**CRT2 – Calreticulin, Chlamydomonas reinhardtii**

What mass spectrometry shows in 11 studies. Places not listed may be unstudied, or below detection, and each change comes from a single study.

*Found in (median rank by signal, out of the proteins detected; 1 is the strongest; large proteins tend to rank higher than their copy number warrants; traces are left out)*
  cultured cells: #290 of 1900 (9 studies, middle half 210 to 360)

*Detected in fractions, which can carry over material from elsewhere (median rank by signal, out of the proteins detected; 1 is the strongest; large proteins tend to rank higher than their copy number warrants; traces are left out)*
  cultured cells, culture medium: #35 of 690 (1 study)
  cultured cells, thylakoid membranes: #250 of 1300 (1 study)

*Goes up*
  Chlamydomonas reinhardtii cells grown photoautotrophically in TP medium (strains CC-124, CC-125 and CC-4375 IFT46::YFP); high light for 24 h vs normal light: 1.6× (n=12)